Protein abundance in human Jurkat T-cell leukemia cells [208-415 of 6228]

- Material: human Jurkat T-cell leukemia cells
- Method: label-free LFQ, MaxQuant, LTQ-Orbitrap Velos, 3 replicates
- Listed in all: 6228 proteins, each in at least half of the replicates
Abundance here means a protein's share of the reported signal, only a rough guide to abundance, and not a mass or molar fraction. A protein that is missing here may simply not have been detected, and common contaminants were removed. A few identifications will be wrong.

| Gene | Protein name | Amount (%) |
| --- | --- | --- |
| EIF5A/EIF5AL1 | Eukaryotic translation initiation factor 5A-1 | 0.094 |
| RPS3A | Small ribosomal subunit protein eS1 | 0.093 |
| SLC3A2 | Amino acid transporter heavy chain SLC3A2 | 0.093 |
| HNRNPUL2 | Heterogeneous nuclear ribonucleoprotein U-like protein 2 | 0.093 |
| PNP | Purine nucleoside phosphorylase | 0.092 |
| HNRNPM | Heterogeneous nuclear ribonucleoprotein M | 0.092 |
| PSAT1 | Phosphoserine aminotransferase | 0.092 |
| PSMD13 | 26S proteasome non-ATPase regulatory subunit 13 | 0.092 |
| ADH5 | Alcohol dehydrogenase class-3 | 0.092 |
| CALM | cDNA FLJ75174, highly similar to Homo sapiens calmodulin 1 (phosphorylase kinase, delta), mRNA | 0.092 |
| GLUD1 | Glutamate dehydrogenase 1, mitochondrial | 0.092 |
| KARS1 | Lysine--tRNA ligase | 0.092 |
| SFPQ | Splicing factor, proline- and glutamine-rich | 0.091 |
| CAPZA1 | F-actin-capping protein subunit alpha-1 | 0.091 |
| ARF1 | ADP-ribosylation factor 1 | 0.091 |
| PPA1 | Inorganic pyrophosphatase | 0.091 |
| RPL23A | Large ribosomal subunit protein uL23 | 0.09 |
| GMFG | Glia maturation factor gamma | 0.09 |
| EEF1G | Elongation factor 1-gamma | 0.09 |
| PSMA7 | Proteasome subunit alpha type-7 | 0.09 |
| TLN1 | Talin-1 | 0.09 |
| RTRAF | RNA transcription, translation and transport factor protein | 0.089 |
| XPO1 | Exportin-1 | 0.089 |
| GOT2 | Aspartate aminotransferase, mitochondrial | 0.088 |
| MARS1 | Methionine--tRNA ligase, cytoplasmic | 0.088 |
| TRIM28 | Transcription intermediary factor 1-beta | 0.088 |
| RBBP7 | Histone-binding protein RBBP7 | 0.087 |
| HUWE1 | E3 ubiquitin-protein ligase HUWE1 | 0.087 |
| VAT1 | Synaptic vesicle membrane protein VAT-1 homolog | 0.087 |
| YWHAE | 14-3-3 protein epsilon | 0.087 |
| ATIC | Bifunctional purine biosynthesis protein ATIC | 0.086 |
| IARS1 | Isoleucine--tRNA ligase, cytoplasmic | 0.086 |
| UGGT1 | UDP-glucose:glycoprotein glucosyltransferase 1 | 0.086 |
| FUS | RNA-binding protein FUS | 0.086 |
| HYOU1 | Hypoxia up-regulated protein 1 | 0.085 |
| CHD4 | Chromodomain-helicase-DNA-binding protein 4 | 0.085 |
| SARS1 | Serine--tRNA ligase, cytoplasmic | 0.085 |
| PDS5B | Sister chromatid cohesion protein PDS5 homolog B | 0.085 |
| SEPTIN6 | Septin-6 | 0.084 |
| HDGF | Hepatoma-derived growth factor | 0.084 |
| HADH | Hydroxyacyl-coenzyme A dehydrogenase, mitochondrial | 0.084 |
| ST13/ST13P5/ST13P4 | Hsc70-interacting protein | 0.084 |
| TUBB8/TUBB8B | Tubulin beta-8 chain | 0.084 |
| PEBP1 | Phosphatidylethanolamine-binding protein 1 | 0.083 |
| CBX3 | Chromobox protein homolog 3 | 0.083 |
| CBX5 | Chromobox protein homolog 5 | 0.082 |
| PCBP2 | Poly(rC)-binding protein 2 | 0.082 |
| PDIA6 | Protein disulfide-isomerase A6 | 0.082 |
| SF3B1 | Splicing factor 3B subunit 1 | 0.082 |
| EZR | Ezrin | 0.081 |
| TPM2 | Tropomyosin beta chain | 0.081 |
| SRRT | Serrate RNA effector molecule homolog | 0.081 |
| PARK7 | Parkinson disease protein 7 | 0.081 |
| CLIC1 | Chloride intracellular channel protein 1 | 0.08 |
| TOP2A | DNA topoisomerase 2-alpha | 0.08 |
| GNAI2 | Guanine nucleotide-binding protein G(i) subunit alpha-2 | 0.08 |
| PTBP1 | Polypyrimidine tract-binding protein 1 | 0.08 |
| MYL6 | Myosin light polypeptide 6 | 0.08 |
| RBBP4 | Histone-binding protein RBBP4 | 0.08 |
| NME2 | Nucleoside diphosphate kinase B | 0.079 |
| RUVBL2 | RuvB-like 2 | 0.079 |
| PRDX2 | Peroxiredoxin-2 | 0.079 |
| ELMO1 | Engulfment and cell motility protein 1 | 0.079 |
| EIF3B | Eukaryotic translation initiation factor 3 subunit B | 0.079 |
| NUMA1 | Nuclear mitotic apparatus protein 1 | 0.079 |
| ACTN1 | Alpha-actinin-1 | 0.078 |
| IMMT | MICOS complex subunit MIC60 | 0.078 |
| EIF4A3 | Eukaryotic initiation factor 4A-III | 0.078 |
| NUDC | Nuclear migration protein nudC | 0.078 |
| RPLP1 | Large ribosomal subunit protein P1 | 0.078 |
| IGF2R | Cation-independent mannose-6-phosphate receptor | 0.078 |
| SRP9 | Signal recognition particle 9 kDa protein | 0.078 |
| PSMB8 | Proteasome subunit beta type-8 | 0.078 |
| RBM12 | RNA-binding protein 12 | 0.077 |
| SLC25A6 | ADP/ATP translocase 3 | 0.077 |
| FKBP3 | Peptidyl-prolyl cis-trans isomerase FKBP3 | 0.077 |
| UBR4 | E3 ubiquitin-protein ligase UBR4 | 0.077 |
| STMN1 | Stathmin | 0.077 |
| H3C15/H3-4/H3-5 | Histone H3.2 | 0.077 |
| IPO5 | Importin-5 | 0.076 |
| PRKCSH | Glucosidase 2 subunit beta | 0.076 |
| PSMC2 | 26S proteasome regulatory subunit 7 | 0.075 |
| NSUN2 | RNA cytosine C(5)-methyltransferase NSUN2 | 0.075 |
| DNAJC9 | DnaJ homolog subfamily C member 9 | 0.075 |
| ANP32A | Acidic leucine-rich nuclear phosphoprotein 32 family member A | 0.075 |
| KIF5B | Kinesin-1 heavy chain | 0.075 |
| PRPF19 | Pre-mRNA-processing factor 19 | 0.075 |
| MCM5 | DNA replication licensing factor MCM5 | 0.075 |
| ME2 | NAD-dependent malic enzyme, mitochondrial | 0.075 |
| TMSB4X | Thymosin beta-4 | 0.075 |
| NUP205 | Nuclear pore complex protein Nup205 | 0.075 |
| EIF4G1 | Eukaryotic translation initiation factor 4 gamma 1 | 0.075 |
| SF3A3 | Splicing factor 3A subunit 3 | 0.074 |
| PSMD6 | 26S proteasome non-ATPase regulatory subunit 6 | 0.074 |
| SERBP1 | SERPINE1 mRNA-binding protein 1 | 0.074 |
| PREP | Prolyl endopeptidase | 0.074 |
| IMPDH2 | Inosine-5'-monophosphate dehydrogenase 2 | 0.074 |
| CAPG | Macrophage-capping protein | 0.074 |
| RPS5 | Small ribosomal subunit protein uS7 | 0.074 |
| HNRNPF | Heterogeneous nuclear ribonucleoprotein F | 0.074 |
| IDH3B | Isocitrate dehydrogenase [NAD] subunit beta, mitochondrial | 0.073 |
| SSRP1 | FACT complex subunit SSRP1 | 0.073 |
| VPS13C | Intermembrane lipid transfer protein VPS13C | 0.073 |
| ERO1A | ERO1-like protein alpha | 0.072 |
| KCNAB2 | Voltage-gated potassium channel subunit beta-2 | 0.072 |
| MCM7 | DNA replication licensing factor MCM7 | 0.072 |
| ERP29 | Endoplasmic reticulum resident protein 29 | 0.072 |
| NOP58 | Nucleolar protein 58 | 0.072 |
| EIF3I | Eukaryotic translation initiation factor 3 subunit I | 0.071 |
| CNDP2 | Cytosolic non-specific dipeptidase | 0.071 |
| TXN | Thioredoxin | 0.071 |
| CSNK2A1/CSNK2A3 | Casein kinase II subunit alpha | 0.071 |
| RPL38 | Large ribosomal subunit protein eL38 | 0.07 |
| GART | Trifunctional purine biosynthetic protein adenosine-3 | 0.07 |
| HARS1 | Histidine--tRNA ligase, cytoplasmic | 0.07 |
| UQCRC2 | Cytochrome b-c1 complex subunit 2, mitochondrial | 0.07 |
| AP2B1 | AP-2 complex subunit beta | 0.07 |
| COPB2 | Coatomer subunit beta' | 0.07 |
| GSTM1 | Glutathione S-transferase Mu 1 | 0.07 |
| TPR | Nucleoprotein TPR | 0.07 |
| AKR7A2 | Aflatoxin B1 aldehyde reductase member 2 | 0.069 |
| QARS1 | Glutamine--tRNA ligase | 0.069 |
| STT3B | Dolichyl-diphosphooligosaccharide--protein glycosyltransferase subunit STT3B | 0.069 |
| NAA15 | N-alpha-acetyltransferase 15, NatA auxiliary subunit | 0.069 |
| STT3A | Dolichyl-diphosphooligosaccharide--protein glycosyltransferase subunit STT3A | 0.069 |
| MTREX | Exosome RNA helicase MTR4 | 0.069 |
| NUP210 | Nuclear pore membrane glycoprotein 210 | 0.068 |
| NAP1L1 | Nucleosome assembly protein 1-like 1 | 0.068 |
| NUDT5 | ADP-sugar pyrophosphatase | 0.068 |
| VIM | Vimentin | 0.068 |
| PSMA1 | Proteasome subunit alpha type-1 | 0.068 |
| LMAN1 | Protein ERGIC-53 | 0.068 |
| ARHGDIA | Rho GDP-dissociation inhibitor 1 | 0.068 |
| CD3E | T-cell surface glycoprotein CD3 epsilon chain | 0.067 |
| DEK | Protein DEK | 0.067 |
| GLUL | Glutamine synthetase | 0.067 |
| PCNA | Proliferating cell nuclear antigen | 0.067 |
| PHB1 | Prohibitin 1 | 0.067 |
| SRSF1 | Serine/arginine-rich splicing factor 1 | 0.067 |
| NOP56 | Nucleolar protein 56 | 0.067 |
| NUP93 | Nuclear pore complex protein Nup93 | 0.066 |
| FARSB | Phenylalanine--tRNA ligase beta subunit | 0.066 |
| EDC4 | Enhancer of mRNA-decapping protein 4 | 0.066 |
| AHCY | Adenosylhomocysteinase | 0.066 |
| EIF3C/EIF3CL | Eukaryotic translation initiation factor 3 subunit C | 0.066 |
| AKR1B1 | Aldo-keto reductase family 1 member B1 | 0.066 |
| SUB1 | Activated RNA polymerase II transcriptional coactivator p15 | 0.066 |
| RB1 | Retinoblastoma-associated protein | 0.066 |
| CYFIP1 | Cytoplasmic FMR1-interacting protein 1 | 0.065 |
| AIFM1 | Apoptosis-inducing factor 1, mitochondrial | 0.065 |
| PUF60 | Poly(U)-binding-splicing factor PUF60 | 0.065 |
| ANXA1 | Annexin A1 | 0.065 |
| PBRM1 | Protein polybromo-1 | 0.065 |
| ARPC2 | Actin-related protein 2/3 complex subunit 2 | 0.065 |
| IARS2 | Isoleucine--tRNA ligase, mitochondrial | 0.065 |
| SMC1A | Structural maintenance of chromosomes protein 1A | 0.064 |
| ALYREF | THO complex subunit 4 | 0.064 |
| RPL13A | Large ribosomal subunit protein uL13 | 0.064 |
| PSMD11 | 26S proteasome non-ATPase regulatory subunit 11 | 0.064 |
| ARHGEF2 | Rho guanine nucleotide exchange factor 2 | 0.064 |
| HNRNPA1 | Heterogeneous nuclear ribonucleoprotein A1 | 0.064 |
| DBI | Acyl-CoA-binding protein | 0.064 |
| RFC4 | Replication factor C subunit 4 | 0.064 |
| SMCHD1 | Structural maintenance of chromosomes flexible hinge domain-containing protein 1 | 0.064 |
| CDC5L | Cell division cycle 5-like protein | 0.064 |
| CSNK2A2 | Casein kinase II subunit alpha' | 0.063 |
| FASN | Fatty acid synthase | 0.063 |
| ACTR2 | Actin-related protein 2 | 0.063 |
| COTL1 | Coactosin-like protein | 0.063 |
| RPS3 | Small ribosomal subunit protein uS3 | 0.063 |
| AHSA1 | Activator of 90 kDa heat shock protein ATPase homolog 1 | 0.062 |
| GFPT1 | Glutamine--fructose-6-phosphate aminotransferase [isomerizing] 1 | 0.062 |
| HSPH1 | Heat shock protein 105 kDa | 0.062 |
| UBTF | Nucleolar transcription factor 1 | 0.062 |
| NSF | Vesicle-fusing ATPase | 0.062 |
| ESYT2 | Extended synaptotagmin-2 | 0.062 |
| HNRNPUL1 | Heterogeneous nuclear ribonucleoprotein U-like protein 1 | 0.061 |
| CTPS1 | CTP synthase 1 | 0.061 |
| RBMX | RNA-binding motif protein, X chromosome | 0.061 |
| KHSRP | Far upstream element-binding protein 2 | 0.061 |
| DPP3 | Dipeptidyl peptidase 3 | 0.061 |
| HNRNPAB | Heterogeneous nuclear ribonucleoprotein A/B | 0.061 |
| XPO5 | Exportin-5 | 0.061 |
| SF3B3 | Splicing factor 3B subunit 3 | 0.061 |
| USP7 | Ubiquitin carboxyl-terminal hydrolase 7 | 0.061 |
| NASP | Nuclear autoantigenic sperm protein | 0.061 |
| RPN2 | Dolichyl-diphosphooligosaccharide--protein glycosyltransferase subunit 2 | 0.06 |
| PSPC1 | Paraspeckle component 1 | 0.06 |
| TPP2 | Tripeptidyl-peptidase 2 | 0.06 |
| SMARCA5 | SWI/SNF-related matrix-associated actin-dependent regulator of chromatin subfamily A member 5 | 0.06 |
| PRDX6 | Peroxiredoxin-6 | 0.06 |
| ACOT7 | Cytosolic acyl coenzyme A thioester hydrolase | 0.06 |
| MAGOH | Protein mago nashi homolog | 0.059 |
| GRPEL1 | GrpE protein homolog 1, mitochondrial | 0.059 |
| SMARCC1 | SWI/SNF complex subunit SMARCC1 | 0.059 |
| SAE1 | SUMO-activating enzyme subunit 1 | 0.059 |
| GNAS | Guanine nucleotide-binding protein G(s) subunit alpha isoforms XLas | 0.059 |
| SNRPD2 | Small nuclear ribonucleoprotein Sm D2 | 0.058 |
| ADSL | Adenylosuccinate lyase | 0.058 |
| EIF3L | Eukaryotic translation initiation factor 3 subunit L | 0.058 |
| EIF3M | Eukaryotic translation initiation factor 3 subunit M | 0.058 |
| DCTN1 | Dynactin subunit 1 | 0.058 |
| USP11 | Ubiquitin carboxyl-terminal hydrolase 11 | 0.058 |
| PGM1 | Phosphoglucomutase-1 | 0.058 |
| VDAC1 | Non-selective voltage-gated ion channel VDAC1 | 0.057 |
| U2AF2 | Splicing factor U2AF 65 kDa subunit | 0.057 |
| NAMPT | Nicotinamide phosphoribosyltransferase | 0.057 |
| HSPA1 | Heat shock 70 kDa protein 1/2 | 0.057 |